Bacteroides thetaiotaomicron BT_2253 Putative outer membrane protein TolC [Q8A5I6]

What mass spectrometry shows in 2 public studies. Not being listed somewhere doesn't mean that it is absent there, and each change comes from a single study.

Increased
• egg-white protein vs glucose as sole carbon source — Bacteroides thetaiotaomicron VPI-5482 cultures in minimal medium — 3.1× (n=3)
• mucin vs glucose as sole carbon source — Bacteroides thetaiotaomicron VPI-5482 cultures in minimal medium — 2.7× (n=3)
• soy protein vs glucose as sole carbon source — Bacteroides thetaiotaomicron VPI-5482 cultures in minimal medium — 3.5× (n=3)
• yeast protein vs glucose as sole carbon source — Bacteroides thetaiotaomicron VPI-5482 cultures in minimal medium — 3.3× (n=3)

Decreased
• BT1221 (G6PDH) deletion vs wild type — whole cells of Bacteroides thetaiotaomicron VPI-5482 — 3.1× (n=6)
• rokA (glucokinase) deletion vs wild type — whole cells of Bacteroides thetaiotaomicron VPI-5482 — 1.5× (n=5)